B2R6J2 (cDNA, FLJ92973, highly similar to Homo sapiens villin 2 (ezrin) (VIL2), mRNA), Homo sapiens

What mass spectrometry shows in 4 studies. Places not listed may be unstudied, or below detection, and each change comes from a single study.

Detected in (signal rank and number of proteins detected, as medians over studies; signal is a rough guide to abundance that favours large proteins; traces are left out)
* coronary artery smooth muscle cells  no. 460 of 4000 (1 study)
* liver microtissues  no. 740 of 1300 (1 study)
* neutrophils  no. 1700 of 2500 (1 study)

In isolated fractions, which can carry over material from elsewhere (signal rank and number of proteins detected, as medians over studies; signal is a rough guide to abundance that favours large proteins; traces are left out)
* RPE-1 cells, cell-derived extracellular matrix  no. 340 of 1200 (1 study)